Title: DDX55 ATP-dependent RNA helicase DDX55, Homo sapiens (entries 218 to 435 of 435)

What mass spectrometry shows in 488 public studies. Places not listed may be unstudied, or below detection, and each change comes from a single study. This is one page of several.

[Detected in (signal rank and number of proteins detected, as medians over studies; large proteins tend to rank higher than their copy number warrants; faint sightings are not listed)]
BLM cells	no. 4200 of 7700 (1 study)
iPSC-derived cardiomyocytes	no. 4400 of 8600 (2 studies, 3700 to 5100)
CD34+ hematopoietic stem/progenitor cells	no. 4000 of 7000 (1 study)
SK-N-BE(2) cells (Homo sapiens with Human alphaherpesvirus 3)	no. 3600 of 5600 (1 study)
MDA-MB-468 cells	no. 4500 of 8800 (2 studies, 3700 to 5200)
SW1463 cells	no. 4400 of 8600 (1 study)
iPSC-derived macrophages	no. 4600 of 9100 (1 study)
RS4;11 cells	no. 3700 of 5800 (1 study)
A549 cells (Homo sapiens with Severe acute respiratory syndrome coronavirus 2)	no. 3700 of 6000 (2 studies, 3100 to 4300)
Huh7 cells	no. 4200 of 7600 (7 studies, 2000 to 5700)
LNCaP cells	no. 3800 of 6300 (3 studies, 2700 to 5300)
MOLM-13 cells	no. 4200 of 7600 (2 studies, 4000 to 4400)
kidney tubular epithelial cells	no. 4600 of 9200 (1 study)
NCI-H2030 cells	no. 4300 of 7900 (1 study)
HCT-15 cells	no. 3600 of 5400 (1 study)
Panc 10.05 cells	no. 3600 of 5500 (1 study)
THP-1 macrophages	no. 3900 of 6300 (2 studies, 3500 to 4200)
HPNE cells	no. 3400 of 4900 (1 study)
Ewing sarcoma cells	no. 4200 of 7300 (1 study)
SD-1 cells	no. 3700 of 5700 (1 study)
MEG-01 cells	no. 4200 of 7400 (1 study)
THP-1 cells	no. 3800 of 6100 (9 studies, middle half 3200 to 4000)
H460 cells	no. 4000 of 6500 (1 study)
CaOV3 cells	no. 3500 of 5000 (1 study)
H4 cells	no. 3600 of 5100 (1 study)
low-grade serous ovarian carcinoma cell lines	no. 3700 of 5500 (1 study)
PEO1 cells	no. 3900 of 6300 (1 study)
TT cells	no. 4500 of 8100 (1 study)
iPSC-derived endothelial cells	no. 4100 of 6700 (1 study)
PC-3 cells	no. 4300 of 7600 (3 studies, 3200 to 5600)
NB1 cells	no. 4600 of 8300 (2 studies, 4500 to 4600)
GAMG cells	no. 4200 of 7000 (2 studies, 3900 to 4500)
HPAC cells	no. 3900 of 6100 (1 study)
ovarian clear cell carcinoma cells	no. 3900 of 6100 (1 study)
A2780 cells	no. 4300 of 7300 (3 studies, 2500 to 4600)
BT-474 cells	no. 4400 of 7700 (2 studies, 3900 to 5000)
U-87 MG cells	no. 4500 of 7900 (2 studies, 4300 to 4700)
IMR-90 cells	no. 4400 of 7500 (1 study)
iPSC-derived cardiac cells	no. 4200 of 6800 (1 study)
OVCAR-3 cells	no. 4800 of 8700 (2 studies, 4200 to 5400)
THP-1 macrophages (Homo sapiens with Vaccinia virus)	no. 4400 of 7200 (1 study)
Hs 578T cells	no. 3900 of 5800 (1 study)
iPSC-derived microglia	no. 4100 of 6500 (1 study)
umbilical vein endothelial cells	no. 4000 of 5900 (2 studies, 3500 to 4400)
AC16 cells	no. 4200 of 6500 (2 studies, 3900 to 4400)
HaCaT cells (Homo sapiens with Human alphaherpesvirus 1)	no. 3900 of 5800 (1 study)
N/TERT-1 keratinocytes	no. 4300 of 6900 (1 study)
SKM-1 cells	no. 4000 of 6000 (1 study)
HUVEC	no. 4200 of 6500 (3 studies, 3700 to 6500)
Merkel cell carcinoma xenograft tumor (Homo sapiens with Mus musculus)	no. 5400 of 11000 (1 study)
MM.1S cells	no. 4400 of 7000 (3 studies, 3600 to 4900)
pericytes	no. 4200 of 6500 (1 study)
MFM223 and MDA-MB-231 cells	no. 4400 of 6900 (1 study)
LPS141 cells	no. 4300 of 6600 (1 study)
NCI-H1975 cells	no. 4700 of 7900 (1 study)
LP-1 cells	no. 4900 of 8100 (1 study)
skin organoid epidermis	no. 4500 of 7100 (1 study)
iPSC-derived neuronal cells	no. 4700 of 7600 (1 study)
CD8+ CAR-T cells	no. 4300 of 6400 (1 study)
HFFF2 cells (Homo sapiens with Human betaherpesvirus 5)	no. 4500 of 6800 (1 study)
EBC-1 cells	no. 4600 of 7100 (1 study)
breast tumor	no. 4500 of 6700 (1 study)
RCC4 cells	no. 4400 of 6300 (1 study)
1BR3-hTERT cells	no. 4800 of 7400 (1 study)
pericytes (Homo sapiens with Human immunodeficiency virus 1 with Severe acute respiratory syndrome coronavirus 2)	no. 4500 of 6500 (1 study)
neural stem cells	no. 5100 of 8400 (2 studies, 4500 to 5700)
pericytes (Homo sapiens with Severe acute respiratory syndrome coronavirus 2)	no. 4500 of 6500 (1 study)
placenta barrier model	no. 4800 of 7200 (1 study)
hTERT RPE-1 cells	no. 5000 of 7800 (2 studies, 4400 to 5600)
SW1990 cells	no. 4800 of 7000 (1 study)
organotypic epidermis	no. 4700 of 6700 (1 study)
foreskin fibroblasts	no. 5000 of 7200 (1 study)
ARPE-19 cells	no. 5300 of 8300 (1 study)
NCI-H660 cells	no. 5900 of 9500 (1 study)
BT-20 cells	no. 5600 of 8100 (1 study)
induced neurons	no. 5900 of 8700 (2 studies, 5100 to 6700)
lentoid bodies	no. 5900 of 8700 (1 study)

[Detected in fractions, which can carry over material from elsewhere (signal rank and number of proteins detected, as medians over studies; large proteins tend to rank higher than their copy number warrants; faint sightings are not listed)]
blood plasma, depleted of abundant proteins	no. 290 of 3000 (2 studies, 200 to 380)
neuroblastoma xenograft, plasma membrane	no. 490 of 4200 (1 study)
naive pluripotent stem cells, chromatin	no. 840 of 5600 (1 study)
HEK293 cells, polysome fractions 9-10	no. 620 of 2900 (1 study)
HEK293 cells, chromatin	no. 880 of 4500 (1 study)
Huh7 cells, nucleus	no. 940 of 4200 (1 study)
HEK293T cells, REEP5-positive ER membrane vesicles	no. 970 of 3700 (1 study)
K562 cells, lysosomes	no. 990 of 3700 (1 study)
HEK293T cells, microsomes	no. 1800 of 6400 (1 study)

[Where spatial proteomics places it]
nucleus	U2OS cells, NCI-H1568 cells, NCI-H1975 cells, NCI-H2009 cells, NCI-H727 cells, Flp-In 293 cells, SGBS preadipocytes, CFBE41o- cells
high-density nucleosol, including ribosome	HCC827 cells, MCF7 cells, NCI-H322 cells, U251 cells

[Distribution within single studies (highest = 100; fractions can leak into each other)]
HCC2157 cells 100, HCC1599 cells 98, MDA-MB-453 cells 77, MDA-MB-231 cells 76, down to HCC1937 cells 48
induced pluripotent stem cells 100, embryoid bodies 86, foreskin fibroblasts 48
embryonic stem cells 100, embryoid bodies 79, foreskin fibroblasts 56
ML-2 cells 100, SIG-M5 cells 80, Kasumi-1 cells 79, NB4 cells 70, down to MOLM-13 cells 33
SU.86.86 cells 100, KYSE-270 cells 96, COR-L24 cells 66, TT cells 28
Jurkat cells 100, SK-N-AS cells 95, HEK293T cells 70, CAL-33 cells 26
HCT116 cells 100, HEK293T cells 90, U2OS cells 73, RPE1 cells 49
HepG2 cells 100, HLF cells 79, PLC/PRF/5 cells 73, HuH-6 cells 73, down to SNU-387 cells 9
PANC-1 cells 100, AsPC-1 cells 84, MIA PaCa-2 cells 73, Panc 10.05 cells 56, down to SW1990 cells 28
HepG2 cells 100, HLF cells 79, PLC/PRF/5 cells 73, Huh-6 cells 73, down to SNU-387 cells 9
ES-2 cells 100, A2780 cells 87, NIH:OVCAR-3 cells 85, IGROV1 cells 81, down to SK-OV-3 cells 37
fractions of HEK293T cells: REEP5-positive ER membrane vesicles 100, microsomes 62, whole 32

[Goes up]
heat shock vs control, in crude chromatin fraction of human HEK293 cells: 3.9× (n=3)
heat shock followed by recovery vs control, in crude chromatin fraction of human HEK293 cells: 4× (n=3)
iPSC 201B7 vs parental dermal fibroblasts, in human induced pluripotent stem cells 201B7 vs human dermal fibroblasts HDF1388 in culture: 5× (n=3)
large cell neuroendocrine carcinoma vs adenocarcinoma, in early-stage non-small cell lung cancer tumours: 1.3× (n=10)
day 59 duct-like organoids vs day 13 pancreatic progenitors, in pancreatic cells differentiated in vitro from human embryonic stem cell line HUES8: 1.4× (n=3)
hypoxia (1% O2, 24 h) vs normoxia (20% O2, 24 h), in primary proximal tubular epithelial cells cultured from human kidney: 1.3× (n=3)
chronic vs acute stimulation at day 6, in in vitro stimulated primary human T cells: 2× (n=3)
TBXT-inhibiting DARPin D4 vs control DARPin E3_5, both with non-targeting sgRNA, in human UM-Chor1 chordoma cells expressing Cas9: 1.9× (n=3)
TBXT-inhibiting DARPin D4 vs control DARPin E3_5, both with IGFBP3 knockout, in human UM-Chor1 chordoma cells expressing Cas9: 1.7× (n=3)

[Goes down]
6 Gy irradiation (48 h) vs untreated, in PBRM1 knockout cells, in human 1BR3-hTERT immortalized fibroblasts: 1.3× (n=2)
PR8 virus with NS1 F103/M106 infection vs mock, in human A549 cells: 1.6× (n=6)
bleomycin (60 ug/mL, 72 h) vs DMSO control, in human A549 lung adenocarcinoma cells: 1.5× (n=5)
osteogenic induction for 14 days vs growth medium (day 0), mock control cells, in human ASC/TERT1 adipose-derived mesenchymal stem cells carrying an empty vector: 1.5× (n=3)
day 25 vs day 0 of differentiation, in human cerebral organoids derived from stem cells: 3.3× (n=4)
day 43 vs day 0 of differentiation, in human cerebral organoids derived from stem cells: 4.3× (n=4)
day 70 vs day 0 of differentiation, in human cerebral organoids derived from stem cells: 8.2× (n=4)
day 120 vs day 0 of differentiation, in human cerebral organoids derived from stem cells: 6.3× (n=4)
colorectal cancer tumor vs adjacent normal tissue, in colon tissue from colorectal cancer patients: 1.6× (n=45)
cortical organoids (IDMA medium) vs undifferentiated iPSCs, in 10-week cortical organoids differentiated from human induced pluripotent stem cells vs human induced pluripotent stem cells (UCLiOO017-A-1 line): quantified only in iPSC (n=3)
embryoid body differentiation vs undifferentiated stem cells, in embryoid bodies differentiated from human HS980 embryonic stem cells vs human HS980 embryonic stem cells: 1.3× (n=3)
YRDC knockdown vs control knockdown, both in high threonine medium, in human GSC456 glioblastoma stem cells: 1.4× (n=4)
gefitinib-resistant HCC827/GR vs parental HCC827, in human HCC827 lung adenocarcinoma cells: 1.6× (n=3)
E326K GCase overexpression vs empty vector, in human Flp-In T-REx HEK293 cells inducibly expressing V5-FLAG-tagged GCase or empty vector: 1.3× (n=2)
chronic heat stress 39 °C for 4 days vs 37 °C, wild type, in human HEK293T cells: 1.5× (n=3)
chronic heat stress 39 °C for 4 days vs 37 °C, Hsp90α knockout, in human HEK293T cells: 1.7× (n=3)
chronic heat stress 39 °C for 4 days vs 37 °C, Hsp90β knockout, in human HEK293T cells: 1.8× (n=3)
miR-940 overexpression vs control pre-miR transfection, in human HT-1080 fibrosarcoma cells: 1.8× (n=4)
Inflachromene (5 days) vs untreated, in proliferative early-passage human IMR90 lung fibroblasts: 2.1× (n=3)
serum starvation (0.01% FBS, 1 day) vs complete medium, in proliferative early-passage human IMR90 lung fibroblasts: 1.9× (n=3)
induced hepatocytes vs iPSCs, both control, in induced hepatocytes differentiated from human iPSCs in culture vs human induced pluripotent stem cells: 3× (n=5)
day 1 vs day 0 of neuronal differentiation, in H9 human embryonic stem cells differentiating into induced neurons by NGN2 induction: 1.8× (n=2)
day 2 vs day 0 of neuronal differentiation, in H9 human embryonic stem cells differentiating into induced neurons by NGN2 induction: 2.4× (n=2)
day 4 vs day 0 of neuronal differentiation, in H9 human embryonic stem cells differentiating into induced neurons by NGN2 induction: 2.4× (n=2)
day 6 vs day 0 of neuronal differentiation, in H9 human embryonic stem cells differentiating into induced neurons by NGN2 induction: 2.4× (n=2); this study has 3 more such comparisons
day 7 of neuronal induction vs undifferentiated iPSCs, in human iPSC-derived cells carrying doxycycline-inducible NGN2, cultured feeder-free: 2.1× (n=3)
day 14 of neuronal induction vs undifferentiated iPSCs, in human iPSC-derived cells carrying doxycycline-inducible NGN2, cultured feeder-free: 1.9× (n=3)
day 60 vs day 5 of maturation, wild type, in human iPSC-derived cardiomyocytes: 10× (n=3)
day 60 vs day 5 of maturation, cTnC D65A mutant, in human iPSC-derived cardiomyocytes: 4× (n=3)
iPSC-derived endothelial cells (day 21) vs undifferentiated iPSCs, in human iPSC-derived endothelial cells vs human induced pluripotent stem cells: 2.5× (n=3)
day 17 of differentiation vs day 0, in human induced pluripotent stem cells differentiated into keratinocytes in culture: 2.1× (n=5)
day 10 of neuronal differentiation vs undifferentiated iPSCs, in human KOLF2.1J iPSCs differentiated into neurons in culture: 3.2× (n=5)
day 14 of neuronal differentiation vs undifferentiated iPSCs, in human KOLF2.1J iPSCs differentiated into neurons in culture: 4.8× (n=5)
day 21 of neuronal differentiation vs undifferentiated iPSCs, in human KOLF2.1J iPSCs differentiated into neurons in culture: 6.1× (n=5)
day 28 of neuronal differentiation vs undifferentiated iPSCs, in human KOLF2.1J iPSCs differentiated into neurons in culture: 6.6× (n=5)
day 11 of differentiation vs day 0 iPSCs, in human Ff-I01 iPSCs differentiated into hepatocyte-like cells in 2D culture: 1.4× (n=3)
day 13 of differentiation vs day 0 iPSCs, in human Ff-I01 iPSCs differentiated into hepatocyte-like cells in 2D culture: 1.8× (n=3)
day 17 of differentiation vs day 0 iPSCs, in human Ff-I01 iPSCs differentiated into hepatocyte-like cells in 2D culture: 1.7× (n=2)
day 21 of differentiation vs day 0 iPSCs, in human Ff-I01 iPSCs differentiated into hepatocyte-like cells in 2D culture: 1.6× (n=3)
chronic BRAF-inhibitor resistant vs parental, both DMSO-treated, in human K029A melanoma cells: 1.6× (n=3)
PMA vs untreated, in SNORD98-inactivated cells, in human K562 cells with SNORD98 gene inactivated: 1.5× (n=4)
PMA vs untreated, in SNORD91A-inactivated cells, in human K562 cells with SNORD91A gene inactivated: 1.8× (n=4)
ATP6V1E1 knockdown vs non-targeting control, in lysosomes isolated by Lyso-IP from human K562 CRISPRi cells (total lysosomal extract): 2× (n=3)
MALAT1 knockdown vs negative control, in human LM3 hepatocellular carcinoma cells: 1.6× (n=3)
10 nM R1881 vs ethanol vehicle, in human LNCaP cells grown in charcoal-stripped serum medium: 2.2× (n=3)
day 15 of differentiation vs day 0, wild type, in human LUHMES cells differentiated towards neurons in culture: 2.6× (n=3)
palbociclib (7 days) vs DMSO, in serum-containing medium, in human MDA-MB-231 breast cancer cells: 3.2× (n=2)
palbociclib (7 days) vs DMSO, serum-free medium for the last 24 h, in human MDA-MB-231 breast cancer cells: 2.5× (n=3)
radioresistant vs parental (radiosensitive), in human MDA-MB-231 triple-negative breast cancer cells: 1.8× (n=3)
RMC-7977 (168 h) vs DMSO, in human PANC-1 pancreatic cancer cells: 1.8× (n=3)
500 nM brequinar (7 days) vs DMSO, in human PaTu-8902 pancreatic cancer cells: 1.3× (n=3)
5 uM brequinar (7 days) vs DMSO, in human PaTu-8902 pancreatic cancer cells: 1.6× (n=3)
5 uM brequinar (24 h) vs DMSO, in human PaTu-8988T pancreatic cancer cells: 1.4× (n=3)
PC3 prostate cancer cells vs benign RWPE-1 cells, both in MEM, in human PC3 prostate cancer cells vs human RWPE-1 benign prostate epithelial cells: 1.9× (n=3)
doxycycline-induced EWSR1-FLI1 knockdown vs untreated, in human RD-ES Ewing sarcoma cells with doxycycline-inducible EWSR1-FLI1 shRNA: 1.8× (n=3)
day 3 vs day 0 of neuronal induction, 2D culture, in human ReNcell neural stem cells differentiated into neurons: 1.7× (n=2)
day 8 vs day 0 of neuronal induction, 2D culture, in human ReNcell neural stem cells differentiated into neurons: 2.2× (n=2)
day 18 vs day 0 of neuronal induction, 2D culture, in human ReNcell neural stem cells differentiated into neurons: 1.9× (n=2)
12 h after enzymatic dissociation vs undissociated monolayer, in human induced pluripotent stem cell-derived retinal pigment epithelium monolayers: 2.4× (n=3)
48 h after enzymatic dissociation vs undissociated monolayer, in human induced pluripotent stem cell-derived retinal pigment epithelium monolayers: 2.3× (n=3)
palbociclib 6 days vs 2 days, in human RPE1 cells arrested in G1 with palbociclib: 1.4× (n=3)
FT671 vs DMSO, undifferentiated, in human SH-SY5Y neuroblastoma cells: 4.5× (n=3)
4 days vs 0 min of differentiation, in human pluripotent stem cells differentiating into cerebral organoids: 1.3× (n=4)
8 days vs 0 min of differentiation, in human pluripotent stem cells differentiating into cerebral organoids: 1.6× (n=4)
PMA-differentiated M0 macrophages vs undifferentiated THP-1 monocytes, in PMA-differentiated human THP-1 macrophages vs human THP-1 cells: 1.6× (n=3)
2% DMSO vs N2B27 medium without DMSO, in human naive pluripotent stem cells differentiated in 2D culture toward trophectoderm: 1.5×

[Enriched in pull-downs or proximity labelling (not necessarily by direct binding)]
p62 pull-down vs IgG control, untreated cells, in anti-p62 immunoprecipitates from human A549 cells vs IgG control immunoprecipitates from human A549 cells: 3.2× (n=4)
TCL1A antibody pull-down vs IgG isotype control, in immunoprecipitates from human chronic lymphocytic leukemia cells vs immunoprecipitates from human B-cell lysates: quantified only in CLL TCL1A IP (n=3)
Sid bait pull-down vs resin without bait, monensin-treated cells, in Sid-bait resin pull-downs from human cultured cells: quantified only in monensin, Sid (n=3)
ADAR1 p110 wild-type bait vs GFP control bait, no interferon, in tagged-bait pull-downs from human Flp-In T-REx 293 cells: quantified only in p110 WT untreated (n=3)
ADAR1 p110 wild-type bait vs GFP control bait, interferon treated, in tagged-bait pull-downs from human Flp-In T-REx 293 cells: quantified only in p110 WT IFN (n=3)
ADAR1 p150 wild-type bait vs GFP control bait, interferon treated, in tagged-bait pull-downs from human Flp-In T-REx 293 cells: quantified only in p150 WT IFN (n=3)
BirA-ADAR1 p110 vs BirA-GFP, both poly(I:C) treated, in BioID proximity-labeling pull-downs from human Flp-In T-REx 293 cells: quantified only in p110 poly(I:C) (n=3)
DDX5 IP vs IgG IP, SINV-infected, in anti-DDX5 immunoprecipitates from human HCT116 cells: quantified only in SINV DDX5 (n=3)
RPS3A-GFP pull-down vs untagged control, in anti-GFP pull-downs from human HCT116 cells: 3.1× (n=3)
ZCCHC4-GFP pull-down vs GFP alone, in anti-GFP pull-downs from human HEK293 cells expressing ZCCHC4-GFP vs anti-GFP pull-downs from human HEK293 cells expressing GFP: quantified only in ZCCHC4-GFP (n=6)
wild-type FUBI-eS30-StHA pull-down vs HASt-GFP pull-down, in StrepTactin pull-downs from human HEK293 Flp-In T-REx cells: quantified only in FUBI-eS30 WT (n=3)
G73,74A FUBI-eS30-StHA pull-down vs HASt-GFP pull-down, in StrepTactin pull-downs from human HEK293 Flp-In T-REx cells: quantified only in G73,74A mutant (n=3)
G74V FUBI-eS30-StHA pull-down vs HASt-GFP pull-down, in StrepTactin pull-downs from human HEK293 Flp-In T-REx cells: quantified only in G74V mutant (n=3)
tLT330-BirA*Flag pull-down vs BirA*Flag alone, in streptavidin pull-downs from human HEK293 cells: 3.5× (n=3)
organic solvent extraction followed by Ti4+-IMAC capture vs total cell lysate, in human 293T cells: 14× (n=3)
CEP70 CC1-2 fragment pull-down vs RAF1 control pull-down, in anti-FLAG pull-downs from human HEK293T cells transfected with N-terminal Strep-Flag-tagged constructs: 4.3× (n=6)
Flag-YTHDC1 pull-down vs empty vector pull-down, in anti-FLAG pull-downs from human HEK293T cells: 3.6× (n=3)
SpCas9-Flag pull-down vs empty-vector control pull-down, in anti-FLAG pull-downs from human MDA-MB-231 cells: 5.4× (n=3)
miniTurbo-mCherry-p62 proximity labelling vs mCherry-p62 without miniTurbo, in streptavidin pull-downs of biotinylated proteins from human RPE1 cells stably expressing mCherry-p62: 2.4× (n=4)
CDK11 pull-down vs rabbit IgG, DMSO-treated cells, in pull-downs from nuclear and chromatin lysates of human THP-1 cells: quantified only in CDK11 DMSO (n=3)
CDK11 pull-down vs rabbit IgG, OTS964-treated cells, in pull-downs from nuclear and chromatin lysates of human THP-1 cells: quantified only in CDK11 OTS964 (n=3)

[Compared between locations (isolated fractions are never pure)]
cancer-associated fibroblasts vs cancer cell lines, in Homo sapiens: 2.5× lower (n=3)
nucleus vs cytosol, resting cells, in Homo sapiens CD4+ T cells: 2× higher (n=3)
nucleus vs cytoplasm in mock-infected cells, in Homo sapiens cultured cells: quantified only in mock nucleus (n=4)
fibroblasts vs iPSCs, in Homo sapiens: 2.1× lower (n=3)
foreskin fibroblasts vs H9 embryonic stem cells, in Homo sapiens: 1.8× lower (n=3)
foreskin fibroblasts vs HS980 embryonic stem cells, in Homo sapiens: 1.4× lower (n=3)
nuclear vs cytoplasmic fraction, mock-infected, in Homo sapiens foreskin fibroblasts: 13× higher (n=3)
microsomes vs cell lysate, in human HEK293T cells expressing cleavable epitope-tagged REEP5: 1.9× higher (n=3)
microsomes vs cell lysate, in human HEK293T cells expressing cleavable epitope-tagged SEC61b: 1.6× higher (n=3)
HepG2 cells vs PH5CH hepatocytes, in Homo sapiens: 2.1× higher (n=3)
HT-29 cells vs iPSCs, in Homo sapiens: 1.6× higher (n=3)
HUVECs vs iPSCs, in Homo sapiens: 2.1× lower (n=3)

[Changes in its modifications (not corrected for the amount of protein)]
K228 acetylation (Q8NHQ9): MS-275 (3 µM, 24 h) vs untreated, in human HAP1 cells: 1.4× higher (n=3)
K228 acetylation (Q8NHQ9): HDAC3 knockout with catalytically inactive HDAC3 vs wild type, in human HAP1 cells: 1.3× higher (n=3)
K254 acetylation (Q8NHQ9): HDAC3 knockout with catalytically inactive HDAC3 vs wild type, in human HAP1 cells: 1.4× higher (n=3)
S544 phosphorylation (Q8NHQ9): 18 nM carfilzomib (24 h) vs DMSO, in human MM.1S multiple myeloma cells: 9.9× higher (n=3)
S544 phosphorylation (Q8NHQ9): 4 days vs 0 min of differentiation, in human pluripotent stem cells differentiating into cerebral organoids: 1.5× lower (n=4)
S544 phosphorylation (Q8NHQ9): 8 days vs 0 min of differentiation, in human pluripotent stem cells differentiating into cerebral organoids: 1.5× lower (n=4)
S594 phosphorylation (Q8NHQ9): FGF4 (1 h) vs untreated, in human MCF-7 breast cancer cells: 2.5× lower (n=3)
S594 phosphorylation (Q8NHQ9): cisplatin for 24 h vs untreated, V5 control cells, in human OVCAR5 ovarian cancer cells: 1.9× lower (n=4)
S594 phosphorylation (Q8NHQ9): cisplatin for 24 h vs untreated, V5-CT45 cells, in human OVCAR5 ovarian cancer cells: 1.9× lower (n=4)
S594 phosphorylation (Q8NHQ9): okadaic acid vs untreated, in human retinal pigment epithelial cells: 1.4× lower (n=3)